== Rmet_2691 AB hydrolase-1 domain-containing protein, Cupriavidus metallidurans ==

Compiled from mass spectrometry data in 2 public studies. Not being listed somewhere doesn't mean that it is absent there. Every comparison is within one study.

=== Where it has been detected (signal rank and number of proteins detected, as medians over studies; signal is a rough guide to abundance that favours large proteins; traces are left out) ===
- cultured cells; no. 890 of 1900 (2 studies, 810 to 970)

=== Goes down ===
- Cupriavidus metallidurans CH34 cells in mineral water; copper (5 days) vs untreated: 3.1-fold (n=3)
- Cupriavidus metallidurans CH34 cells in mineral water; copper ions (3 days) vs untreated: 9.5-fold (n=3)
- Cupriavidus metallidurans CH34 cells in mineral water; copper ions (4 days) vs untreated: 18-fold (n=3)